## BP3867 Exported protein, Bordetella pertussis [Q7VSR1]

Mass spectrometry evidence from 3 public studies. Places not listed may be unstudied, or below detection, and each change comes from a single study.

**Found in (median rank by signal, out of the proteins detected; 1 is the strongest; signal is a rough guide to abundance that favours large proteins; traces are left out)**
cultured cells [no. 1200 of 1900 (2 studies, 820 to 1600)]

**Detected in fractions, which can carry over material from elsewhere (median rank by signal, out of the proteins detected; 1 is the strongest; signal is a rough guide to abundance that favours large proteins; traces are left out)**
cultured cells, culture medium [no. 150 of 710 (1 study)]

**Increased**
Bordetella pertussis Tohama I cultured in Steiner-Scholte medium; hfq deletion vs wild type, both in iron-replete medium: quantified only in hfq mutant iron-replete (n=4)
Bordetella pertussis Tohama I cultured in Steiner-Scholte medium; hfq deletion vs wild type, both in iron-depleted medium: 16x (n=4)
Bordetella pertussis Tohama I cultured in Steiner-Scholte medium; iron-depleted vs iron-replete medium, hfq mutant: 5.2x (n=4)
Bordetella pertussis Tohama I bacterial cells grown in Stainer-Scholte medium; JN1 rplN 5'-UTR mutant vs wild type: 1.6x (n=3)
TCA-precipitated culture supernatant of Bordetella pertussis Tohama I grown in Stainer-Scholte medium; JN1 rplN 5'-UTR mutant vs wild type: 1.5x (n=3)
Bordetella pertussis Tohama I cells grown in Stainer-Scholte medium; 50 mM MgSO4 modulating conditions vs non-modulating conditions, in wild type: 2.2x (n=5)